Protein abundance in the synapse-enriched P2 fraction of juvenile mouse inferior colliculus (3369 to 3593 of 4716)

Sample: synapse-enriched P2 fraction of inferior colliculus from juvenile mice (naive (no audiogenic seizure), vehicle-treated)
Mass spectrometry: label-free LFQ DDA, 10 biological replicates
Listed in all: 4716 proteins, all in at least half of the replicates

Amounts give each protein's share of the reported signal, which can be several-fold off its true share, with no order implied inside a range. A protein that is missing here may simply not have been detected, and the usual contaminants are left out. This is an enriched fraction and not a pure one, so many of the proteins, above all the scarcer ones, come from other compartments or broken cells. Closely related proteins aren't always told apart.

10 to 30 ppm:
Aacs: known location: cytoplasm and cytosol; Ablim3: known location: cytoplasm; Acad10; Acbd3: known location: Golgi and mitochondrion; Acot8: known location: peroxisome; Acox3: known location: peroxisome; Adcy2: known location: membrane and cell membrane; Ak5: known location: cytoplasm; Aldh1l2: known location: mitochondrion; Alk: known location: cell membrane; Ankrd17: known location: cytoplasm and nucleus; Anp32e: known location: cytoplasm and nucleus; Apbb1: known location: cell membrane and cytoplasm; Arfgef1: known location: cytoplasm and perinuclear region; Astn2: known location: membrane and perikaryon; Ate1: known location: nucleus and cytoplasm; Atg9a: known location: preautophagosomal structure membrane and cytoplasmic vesicle; Atp13a2: known location: lysosome and late endosome membrane; Atp2c1: known location: Golgi; Avl9: known location: recycling endosome and membrane; Bloc1s2: known location: cytoplasm and cytoskeleton; Bltp3a; Blvrb: known location: cytoplasm; Borcs7: known location: lysosome; Bzw2: known location: cytoplasm.
C1qtnf4: known location: secreted; Cacna1a: known location: cell membrane; Cacna1b: known location: membrane; Camkk2: known location: nucleus and cytoplasm; Carmil2: known location: cytoplasm and cytoskeleton; Cbs: known location: cytoplasm and nucleus; Cdh10: known location: cell membrane; Cers2: known location: endoplasmic reticulum; Cfap418: known location: cytoplasm and photoreceptor inner segment; Chm: known location: cytoplasm and cytosol; Chmp7: known location: cytoplasm and nucleus; Clcn5: known location: Golgi and endosome membrane; Cluh: known location: cytoplasm and cytoplasmic granule; Cmc2: known location: mitochondrion; Cnot11: known location: cytoplasm and nucleus; Coq7: known location: mitochondrion; Coq8a: known location: mitochondrion; Creld2: known location: endoplasmic reticulum; Cryl1: known location: cytoplasm; Czib; Daam2; Ddi2: known location: cytoplasm and cytosol; Dip2a: known location: cell membrane and mitochondrion; Dnajc7: known location: cytoplasm and nucleus; Dner: known location: cell membrane.
Dock11; Dock2: known location: endomembrane system and cytoplasm; Dock4: known location: cell membrane and cytoplasm; Dr1: known location: nucleus; Dtx3: known location: cytoplasm; Ebag9: known location: Golgi; Elmo2: known location: cytoplasm and cytosol; Enpp2: known location: secreted; Enpp4: known location: cell membrane; Ergic3: known location: endoplasmic reticulum and Golgi; Fbl: known location: nucleus and nucleolus; Fdft1: known location: endoplasmic reticulum; Fhit: known location: cytoplasm and nucleus; Fmr1: known location: cytoplasm and cytoplasmic ribonucleoprotein granule; Frmd5: known location: cell junction and adherens junction; Fry: known location: cytoplasm and cytoskeleton; Gba1: known location: lysosome; Gc: known location: secreted; Gcat: known location: mitochondrion and nucleus; Ggps1: known location: cytoplasm and perinuclear region; Gmds; Gmpr2; Gng11: known location: cell membrane; Gorasp1: known location: Golgi; Guf1: known location: mitochondrion.
Hbs1l: known location: cytoplasm; Hcn3: known location: cell membrane; Hddc2; Homer2: known location: cytoplasm and cell membrane; Hsd17b7: known location: endoplasmic reticulum; Hypk: known location: nucleus and cytoplasm; Iap; Igfbp5: known location: secreted and cytoplasm; Ilk: known location: cell junction and focal adhesion; Inpp5j: known location: cytoplasm; Isca2: known location: mitochondrion; Kazn: known location: cell junction and nucleus; Kcnn2: known location: membrane and cytoplasm; Kiaa1549: known location: membrane and cell projection; Kyat3; Lmbrd2: known location: cell membrane; Lmtk2: known location: membrane; Lonp2: known location: peroxisome; Lrrc73; Lrrc8a: known location: cell membrane and lysosome; Lrrc8b: known location: cell membrane and endoplasmic reticulum; Lsm14b: known location: cytoplasm and cytoplasmic ribonucleoprotein granule; Lsm5; Maged1: known location: nucleus and cytoplasm; Map6d1: known location: Golgi and cytoplasm.
Marchf5: known location: mitochondrion and endoplasmic reticulum; Mdp1; Mien1: known location: cytoplasm and cytosol; Miga2: known location: mitochondrion; Minar2: known location: lysosome and endoplasmic reticulum; Minpp1: known location: endoplasmic reticulum and secreted; Mmab: known location: mitochondrion; Mprip; Mrpl23: known location: mitochondrion; Mrpl32: known location: mitochondrion; Mrpl44: known location: mitochondrion; Mrpl47: known location: mitochondrion; Mrpl54: known location: mitochondrion; Mrpl9: known location: mitochondrion; Mrps18a: known location: mitochondrion; Mrps6: known location: mitochondrion; Mterf2: known location: mitochondrion; Mtmr7: known location: cytoplasm and endomembrane system; Mvb12b: known location: endosome and late endosome membrane; Mycbp: known location: cytoplasm and nucleus; Myo1d: known location: cytoplasm and perikaryon; Naa20: known location: cytoplasm and nucleus; Naa30: known location: cytoplasm and nucleus; Nrbp1: known location: cytoplasm and cell cortex; Nrdc: known location: mitochondrion and cell projection.
Nrp1: known location: mitochondrion and cell membrane; Numb: known location: cell membrane and endosome membrane; Nxph1/Nxph2: known location: secreted; Olfm2: known location: secreted and synapse; Otud6b; Oxsm: known location: mitochondrion; Pcbd2; Pde4d; Pde6d: known location: cytoplasm and cytosol; Pex11b: known location: peroxisome; Pex19: known location: cytoplasm and peroxisome; Pfas: known location: cytoplasm; Pgm3; Pik3c3: known location: midbody and late endosome; Pik3r1; Pitpnm2: known location: endomembrane system and cytoplasm; Plch2: known location: cytoplasm and cell membrane; Pld1: known location: cytoplasm and perinuclear region; Plxnc1: known location: membrane; Ppox: known location: mitochondrion; Ppp1r12b: known location: cytoplasm and cytoskeleton; Ppp1r12c: known location: cytoplasm and cytoskeleton; Prcp: known location: lysosome; Prkag1; Prune2: known location: cytoplasm.
Q91WE4 (UPF0729 protein C18orf32 homolog): known location: endoplasmic reticulum and lipid droplet; Rab33a: known location: cell membrane; Rabgap1l: known location: early endosome and Golgi; Rad23a: known location: nucleus; Rae1: known location: cytoplasm and nucleus; Ralbp1: known location: cell membrane and cytoplasm; Rcn1: known location: endoplasmic reticulum; Rell2: known location: cell membrane; Rexo2: known location: mitochondrion and cytoplasm; Rgs3: known location: cytoplasm and cell membrane; Rimoc1: known location: cytoplasm and cytosol; Rnf7: known location: cytoplasm and nucleus; RO60: known location: cytoplasm; Rundc3b; Rwdd1; Sae1: known location: nucleus; Samd14; Sarm1: known location: cytoplasm and cell projection; Scd2/Scd3: known location: endoplasmic reticulum and microsome membrane; Sdcbp: known location: cell junction and focal adhesion; Sdk2: known location: cell membrane and synapse; Sephs1: known location: cell membrane and nucleus; Sez6l: known location: cell membrane and endoplasmic reticulum; Sh3kbp1: known location: cytoplasm and cytoskeleton; Shank3: known location: cytoplasm and synapse.
Skic3: known location: cytoplasm and nucleus; Slc35a4; Slc4a7: known location: basolateral cell membrane and apical cell membrane; Slc9a6: known location: endosome membrane and recycling endosome membrane; Smarcc2: known location: nucleus; Smcr8: known location: cytoplasm and nucleus; Snapin: known location: membrane and cytoplasm; Snrpc: known location: nucleus; Sphkap: known location: cytoplasm; Spire1: known location: cytoplasm and cytoskeleton; Sqstm1: known location: cytoplasmic vesicle and autophagosome; Srp19: known location: cytoplasm and nucleus; Srpra: known location: endoplasmic reticulum; Stat5b/Stat5a: known location: cytoplasm and nucleus; Stau1: known location: cytoplasm and rough endoplasmic reticulum; Stt3a: known location: endoplasmic reticulum; Stx17: known location: endoplasmic reticulum and smooth endoplasmic reticulum membrane; Stx4: known location: cell membrane and cell projection; Svop: known location: cytoplasmic vesicle and secretory vesicle; Tacc1: known location: cytoplasm and nucleus; Tbc1d10a: known location: cell projection and microvillus; Tbc1d5: known location: endosome membrane and cytoplasmic vesicle; Tbc1d9b: known location: membrane; Tdrd7: known location: cytoplasm; Tmcc2: known location: endoplasmic reticulum.
Tmppe; Trim46: known location: cell projection and axon; Tsc1: known location: lysosome and cytoplasm; Tspyl4; Ttc8: known location: cytoplasm and cytoskeleton; Ttc9; Ttll12: known location: cytoplasm and midbody; Ttll6: known location: cytoplasm and cytoskeleton; Ubap2: known location: nucleus and chromosome; Ube2j1; Uggt2; Usp4: known location: cytoplasm and nucleus; Usp8: known location: cytoplasm and nucleus; Vipas39: known location: cytoplasm and cytoplasmic vesicle; Vldlr: known location: membrane and clathrin-coated pit; Vps4b: known location: late endosome membrane; Wasf2: known location: cytoplasm and cytoskeleton; Washc1: known location: early endosome membrane and recycling endosome membrane; Washc5: known location: cytoplasm and cytosol; Wdr6: known location: cytoplasm; Wdr82: known location: nucleus and chromosome; Zdhhc17: known location: Golgi and cytoplasmic vesicle membrane; Zer1; Zfyve9; Znrd2: known location: cytoplasm.